**MRPL37 – Large ribosomal subunit protein mL37, Sus scrofa [A0A287BIV6]**

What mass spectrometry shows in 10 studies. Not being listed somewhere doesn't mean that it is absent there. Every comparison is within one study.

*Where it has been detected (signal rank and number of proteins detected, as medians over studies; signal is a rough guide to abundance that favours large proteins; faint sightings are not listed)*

anterior pituitary cells: rank 980 of 6400 (1 study)
granulosa cells: rank 1100 of 3100 (1 study)
pancreatic ductal organoids: rank 2500 of 8300 (1 study)
heart left ventricle: rank 1800 of 3500 (1 study)
distal colon: rank 1700 of 3200 (1 study)
jejunum: rank 1800 of 3500 (1 study)
ileum: rank 1900 of 3300 (1 study)
liver: rank 2600 of 5600 (1 study)
cecum: rank 2200 of 3500 (1 study)
longissimus dorsi muscle: rank 2800 of 5100 (1 study)
pituitary gland: rank 3200 of 6400 (1 study)
pancreas: rank 3400 of 6500 (2 studies, 2800 to 4000)